# Profilin (PROF2), Salmo salar [B5X5I8]

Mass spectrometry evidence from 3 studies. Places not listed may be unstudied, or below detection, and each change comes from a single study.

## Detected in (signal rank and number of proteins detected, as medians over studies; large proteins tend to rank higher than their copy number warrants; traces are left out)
- skin mucus | #120 of 860 (1 study)
- blood serum | #240 of 440 (1 study)
- pituitary gland | #1200 of 9400 (1 study)
- telencephalon | #1600 of 9700 (1 study)
- medulla oblongata | #1800 of 9100 (1 study)
- optic tectum | #2200 of 9400 (1 study)
- cerebellum | #2700 of 9300 (1 study)